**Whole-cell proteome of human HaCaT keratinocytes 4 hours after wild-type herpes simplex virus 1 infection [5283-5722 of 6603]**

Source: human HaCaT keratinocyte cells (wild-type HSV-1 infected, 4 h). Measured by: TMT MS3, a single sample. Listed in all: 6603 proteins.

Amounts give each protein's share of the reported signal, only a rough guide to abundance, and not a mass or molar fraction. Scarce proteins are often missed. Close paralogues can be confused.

5283. MBTPS1: 26 ppm
5284. COMMD2: 26 ppm
5285. UBXN6: 26 ppm
5286. CNOT8: 26 ppm
5287. RAPGEF1: 26 ppm
5288. RLIM: 26 ppm
5289. SLC19A1: 26 ppm
5290. MAP3K6: 26 ppm
5291. BCL9: 26 ppm
5292. ASF1A: 26 ppm
5293. C1GALT1C1: 26 ppm
5294. ANKRD52: 26 ppm
5295. ZC3HAV1L: 26 ppm
5296. PHKA2: 26 ppm
5297. ARHGEF40: 26 ppm
5298. ETS1: 26 ppm
5299. NANP: 26 ppm
5300. SKA2: 26 ppm
5301. NIN: 26 ppm
5302. NCS1: 26 ppm
5303. ACTR5: 26 ppm
5304. FBXO38: 26 ppm
5305. NDUFAF8: 26 ppm
5306. ZNF316: 26 ppm
5307. UXS1: 26 ppm
5308. INO80C: 26 ppm
5309. UBIAD1: 26 ppm
5310. SIPA1L3: 26 ppm
5311. ATF7: 26 ppm
5312. YTHDF1: 26 ppm
5313. PDCD2: 26 ppm
5314. UBAP1: 26 ppm
5315. XPR1: 26 ppm
5316. SOX13: 26 ppm
5317. ATRN: 26 ppm
5318. ADD1: 26 ppm
5319. HAUS7: 26 ppm
5320. ADGRE5: 26 ppm
5321. SDSL: 26 ppm
5322. PPP2R5A: 26 ppm
5323. VTI1B: 26 ppm
5324. NSMCE4A: 26 ppm
5325. SPINT2: 26 ppm
5326. CPAP: 26 ppm
5327. NMRK1: 26 ppm
5328. AKAP10: 26 ppm
5329. JPH2: 26 ppm
5330. MSTO1: 26 ppm
5331. MOSPD1: 26 ppm
5332. PCCA: 25 ppm
5333. MED29: 25 ppm
5334. TRPT1: 25 ppm
5335. NSMCE2: 25 ppm
5336. TINAGL1: 25 ppm
5337. PTGES: 25 ppm
5338. HDAC7: 25 ppm
5339. DHX32: 25 ppm
5340. ANKRD16: 25 ppm
5341. APTX: 25 ppm
5342. CAMLG: 25 ppm
5343. ATP6AP2: 25 ppm
5344. CMC4: 25 ppm
5345. SLC25A19: 25 ppm
5346. ITFG1: 25 ppm
5347. ENTPD6: 25 ppm
5348. NLRX1: 25 ppm
5349. YAE1: 25 ppm
5350. OSMR: 25 ppm
5351. ACAD10: 25 ppm
5352. STK25: 25 ppm
5353. FGD1: 25 ppm
5354. POP4: 25 ppm
5355. GMEB1: 25 ppm
5356. LYRM7: 25 ppm
5357. FAM162A: 25 ppm
5358. POU2F1: 25 ppm
5359. CERS6: 25 ppm
5360. RASSF5: 25 ppm
5361. SLC4A7: 25 ppm
5362. L3HYPDH: 25 ppm
5363. ZBTB11: 25 ppm
5364. LGALSL: 25 ppm
5365. CCNB2: 25 ppm
5366. CHMP4A: 25 ppm
5367. DUSP10: 25 ppm
5368. TADA1: 25 ppm
5369. PTPRS: 25 ppm
5370. SIRT6: 25 ppm
5371. DGUOK: 25 ppm
5372. ATP6V0A2: 25 ppm
5373. STX18: 25 ppm
5374. RWDD1: 25 ppm
5375. CDC42EP3: 25 ppm
5376. MRPS10: 25 ppm
5377. PKMYT1: 25 ppm
5378. UFSP2: 25 ppm
5379. TBC1D5: 25 ppm
5380. BOLA1: 25 ppm
5381. BCAS3: 25 ppm
5382. FOXP4: 25 ppm
5383. PCBD2: 25 ppm
5384. RGS19: 25 ppm
5385. MAX: 25 ppm
5386. PPFIBP2: 25 ppm
5387. CNOT11: 25 ppm
5388. PRXL2B: 25 ppm
5389. AP5Z1: 25 ppm
5390. FLYWCH2: 25 ppm
5391. KMT2C: 25 ppm
5392. ATP11C: 25 ppm
5393. MMGT1: 25 ppm
5394. KLHL11: 25 ppm
5395. GXYLT1: 25 ppm
5396. DUSP11: 24 ppm
5397. CCDC117: 24 ppm
5398. LDAH: 24 ppm
5399. TAF6L: 24 ppm
5400. SLC9A7: 24 ppm
5401. CCDC127: 24 ppm
5402. ANKRD49: 24 ppm
5403. GPBP1: 24 ppm
5404. NOL12: 24 ppm
5405. SEMA5A: 24 ppm
5406. SEC61B: 24 ppm
5407. DAPK2: 24 ppm
5408. MNT: 24 ppm
5409. RDH10: 24 ppm
5410. UCKL1: 24 ppm
5411. MPC2: 24 ppm
5412. DDX11: 24 ppm
5413. FDX2: 24 ppm
5414. SCO2: 24 ppm
5415. STX6: 24 ppm
5416. CALB2: 24 ppm
5417. COMMD5: 24 ppm
5418. CTU1: 24 ppm
5419. ZFAND5: 24 ppm
5420. TLL2: 24 ppm
5421. CHTF8: 24 ppm
5422. PYGO2: 24 ppm
5423. BLZF1: 24 ppm
5424. CDC6: 24 ppm
5425. NRF1: 24 ppm
5426. ENTPD7: 24 ppm
5427. MKNK1: 24 ppm
5428. SEPTIN6: 24 ppm
5429. SLC12A9: 24 ppm
5430. FOXJ2: 24 ppm
5431. ANKRD10: 24 ppm
5432. SCAMP3: 24 ppm
5433. TTC19: 24 ppm
5434. N4BP2: 24 ppm
5435. GEMIN2: 24 ppm
5436. ACYP1: 24 ppm
5437. NEIL2: 24 ppm
5438. ARL6: 24 ppm
5439. MTX3: 24 ppm
5440. KANSL2: 24 ppm
5441. NABP2: 24 ppm
5442. ZDHHC20: 24 ppm
5443. ELAVL2: 24 ppm
5444. PTCD2: 24 ppm
5445. NUDT3: 24 ppm
5446. TOR4A: 24 ppm
5447. UBE4B: 24 ppm
5448. PLCG2: 24 ppm
5449. TPRG1L: 24 ppm
5450. DYNLL2: 24 ppm
5451. N4BP3: 24 ppm
5452. WWC1: 24 ppm
5453. CROCC: 24 ppm
5454. SLBP: 24 ppm
5455. REST: 24 ppm
5456. CIB1: 24 ppm
5457. BCL7C: 24 ppm
5458. EPN2: 24 ppm
5459. AMPD3: 24 ppm
5460. CD58: 24 ppm
5461. DIS3L: 24 ppm
5462. ATP11B: 24 ppm
5463. KEAP1: 24 ppm
5464. VAMP3: 24 ppm
5465. GON7: 24 ppm
5466. IBA57: 24 ppm
5467. ETNK1: 24 ppm
5468. GSTZ1: 24 ppm
5469. AMOTL2: 24 ppm
5470. PI4K2B: 24 ppm
5471. DAXX: 23 ppm
5472. RIN2: 23 ppm
5473. GTF2H4: 23 ppm
5474. SCLY: 23 ppm
5475. SLC39A11: 23 ppm
5476. SCRN3: 23 ppm
5477. COQ5: 23 ppm
5478. MRPS21: 23 ppm
5479. TBC1D10A: 23 ppm
5480. SLC35F6: 23 ppm
5481. POMP: 23 ppm
5482. RNF135: 23 ppm
5483. CAMK2N1: 23 ppm
5484. STXBP4: 23 ppm
5485. C1orf50: 23 ppm
5486. ANXA8: 23 ppm
5487. ALS2CL: 23 ppm
5488. SNX29: 23 ppm
5489. USP25: 23 ppm
5490. SH2D3A: 23 ppm
5491. KAT5: 23 ppm
5492. SELENON: 23 ppm
5493. PPP2R5C: 23 ppm
5494. GPX1: 23 ppm
5495. ODF2: 23 ppm
5496. MAPDA: 23 ppm
5497. GPS2: 23 ppm
5498. RNF149: 23 ppm
5499. CNOT6L: 23 ppm
5500. RAD17: 23 ppm
5501. FDX1: 23 ppm
5502. STXBP5: 23 ppm
5503. TRNAU1AP: 23 ppm
5504. ACOT8: 23 ppm
5505. PLBD2: 23 ppm
5506. R3HDM1: 23 ppm
5507. MRPS14: 23 ppm
5508. ERCC2: 23 ppm
5509. RAD1: 23 ppm
5510. CTNNAL1: 23 ppm
5511. PEX5: 23 ppm
5512. WWC2: 23 ppm
5513. CEP192: 23 ppm
5514. TPD52L1: 23 ppm
5515. INSR: 23 ppm
5516. PRMT7: 23 ppm
5517. KDM6B: 23 ppm
5518. PWWP2B: 23 ppm
5519. PPP1R9A: 23 ppm
5520. SPINDOC: 23 ppm
5521. LIMK2: 23 ppm
5522. PLSCR1: 23 ppm
5523. RAB23: 23 ppm
5524. TMEM238: 23 ppm
5525. STAMBPL1: 23 ppm
5526. PPP1R3D: 23 ppm
5527. SEC22B: 23 ppm
5528. PARS2: 23 ppm
5529. IGF2: 23 ppm
5530. TNFAIP2: 23 ppm
5531. TARBP2: 23 ppm
5532. CENATAC: 23 ppm
5533. GTPBP2: 23 ppm
5534. HDDC2: 23 ppm
5535. MIGA1: 23 ppm
5536. SERINC3: 23 ppm
5537. SETMAR: 23 ppm
5538. SUPT20H: 23 ppm
5539. RARA: 23 ppm
5540. BMP2K: 22 ppm
5541. UQCC5: 22 ppm
5542. MRPL55: 22 ppm
5543. RPS6KC1: 22 ppm
5544. EXOSC5: 22 ppm
5545. TECPR2: 22 ppm
5546. NUBPL: 22 ppm
5547. CDK9: 22 ppm
5548. KCTD10: 22 ppm
5549. PM20D2: 22 ppm
5550. PLEKHM2: 22 ppm
5551. ASTE1: 22 ppm
5552. ESPL1: 22 ppm
5553. BAZ2B: 22 ppm
5554. LRATD2: 22 ppm
5555. MTF2: 22 ppm
5556. SP140: 22 ppm
5557. ADGRG1: 22 ppm
5558. NDUFB6: 22 ppm
5559. NHERF2: 22 ppm
5560. INTS15: 22 ppm
5561. CUTC: 22 ppm
5562. TAF5L: 22 ppm
5563. SLC35C1: 22 ppm
5564. NT5C3B: 22 ppm
5565. EPHX2: 22 ppm
5566. AMACR: 22 ppm
5567. AMER1: 22 ppm
5568. INPP5K: 22 ppm
5569. KLC3: 22 ppm
5570. ASB3: 22 ppm
5571. ADAM15: 22 ppm
5572. GNE: 22 ppm
5573. CDK4: 22 ppm
5574. ACTR6: 22 ppm
5575. USP31: 22 ppm
5576. FAM204A: 22 ppm
5577. DOP1A: 22 ppm
5578. KATNIP: 22 ppm
5579. SLC44A1: 22 ppm
5580. PEF1: 22 ppm
5581. DCAKD: 22 ppm
5582. AGAP3: 22 ppm
5583. DHX35: 22 ppm
5584. PTDSS1: 22 ppm
5585. WEE1: 22 ppm
5586. PHF20: 22 ppm
5587. NFKBIB: 22 ppm
5588. KCNAB2: 22 ppm
5589. FAM20B: 22 ppm
5590. MT1X: 22 ppm
5591. IL10RB: 22 ppm
5592. SOX7: 22 ppm
5593. RAB22A: 22 ppm
5594. CDC42SE2: 22 ppm
5595. CMC1: 22 ppm
5596. KAT6B: 22 ppm
5597. PPP3CB: 22 ppm
5598. RNF14: 22 ppm
5599. DERL2: 22 ppm
5600. PYCARD: 22 ppm
5601. SPRR2A: 22 ppm
5602. NDUFB8: 22 ppm
5603. POLR3F: 22 ppm
5604. GGCX: 22 ppm
5605. BNIP2: 22 ppm
5606. TPRKB: 22 ppm
5607. IFNGR1: 22 ppm
5608. GID4: 22 ppm
5609. KSR1: 22 ppm
5610. CES2: 22 ppm
5611. TPPP3: 22 ppm
5612. RIPOR1: 22 ppm
5613. PON2: 22 ppm
5614. SYTL2: 22 ppm
5615. FIS1: 22 ppm
5616. TMT1A: 22 ppm
5617. ECHDC3: 21 ppm
5618. E2F8: 21 ppm
5619. ZYG11B: 21 ppm
5620. UHRF2: 21 ppm
5621. IFRD2: 21 ppm
5622. BUB1: 21 ppm
5623. DCP2: 21 ppm
5624. GBP6: 21 ppm
5625. PSD4: 21 ppm
5626. IFT46: 21 ppm
5627. ADGRG6: 21 ppm
5628. MLLT10: 21 ppm
5629. MICOS13: 21 ppm
5630. BDP1: 21 ppm
5631. CELSR1: 21 ppm
5632. GALNT10: 21 ppm
5633. RNF34: 21 ppm
5634. GABPB1: 21 ppm
5635. C6orf47: 21 ppm
5636. NECTIN1: 21 ppm
5637. SFXN2: 21 ppm
5638. STON2: 21 ppm
5639. KDELR3: 21 ppm
5640. GPN3: 21 ppm
5641. WDSUB1: 21 ppm
5642. MGST3: 21 ppm
5643. VIM: 21 ppm
5644. DENND1A: 21 ppm
5645. XPO6: 21 ppm
5646. NUDT8: 21 ppm
5647. RFWD3: 21 ppm
5648. MAP4K3: 21 ppm
5649. RIOK1: 21 ppm
5650. TMEM120A: 21 ppm
5651. ERI1: 21 ppm
5652. AMZ2: 21 ppm
5653. CDC25B: 21 ppm
5654. GALT: 21 ppm
5655. PPP2R2D: 21 ppm
5656. ZFP36L2: 21 ppm
5657. FGD4: 21 ppm
5658. ESRRA: 21 ppm
5659. MED25: 21 ppm
5660. LRP8: 21 ppm
5661. C4B: 21 ppm
5662. PFDN4: 21 ppm
5663. SLC15A4: 21 ppm
5664. MEAF6: 21 ppm
5665. MMP15: 21 ppm
5666. TANK: 21 ppm
5667. FER: 21 ppm
5668. COMMD4: 21 ppm
5669. PARP10: 21 ppm
5670. SCFD2: 21 ppm
5671. C18orf32: 21 ppm
5672. HJURP: 21 ppm
5673. PUS3: 21 ppm
5674. LYRM4: 21 ppm
5675. DLGAP3: 21 ppm
5676. FAM117B: 21 ppm
5677. MYBL2: 21 ppm
5678. MRGBP: 21 ppm
5679. JAK1: 21 ppm
5680. SH2B1: 21 ppm
5681. LRRC58: 21 ppm
5682. SBF1: 21 ppm
5683. ITGB2: 21 ppm
5684. MTFR1: 21 ppm
5685. MAU2: 21 ppm
5686. RAB4A: 21 ppm
5687. EIF2AK3: 21 ppm
5688. PRICKLE3: 20 ppm
5689. EVI5: 20 ppm
5690. DESI2: 20 ppm
5691. UBP1: 20 ppm
5692. FAM50A: 20 ppm
5693. INTS6L: 20 ppm
5694. FBP1: 20 ppm
5695. FBLL1: 20 ppm
5696. FADD: 20 ppm
5697. GALNT6: 20 ppm
5698. FNTA: 20 ppm
5699. COX19: 20 ppm
5700. CELSR2: 20 ppm
5701. RPP25: 20 ppm
5702. EVI5L: 20 ppm
5703. RANBP9: 20 ppm
5704. UNC93B1: 20 ppm
5705. ZRSR2: 20 ppm
5706. ANKS6: 20 ppm
5707. ING3: 20 ppm
5708. PIP4K2A: 20 ppm
5709. RBM12B: 20 ppm
5710. TUBE1: 20 ppm
5711. AGPAT3: 20 ppm
5712. TSEN54: 20 ppm
5713. EXOG: 20 ppm
5714. KDM4A: 20 ppm
5715. DROSHA: 20 ppm
5716. FHIP2B: 20 ppm
5717. ZFAND1: 20 ppm
5718. DSG4: 20 ppm
5719. ADD3: 20 ppm
5720. NUDT19: 20 ppm
5721. SEPSECS: 20 ppm
5722. PJA2: 20 ppm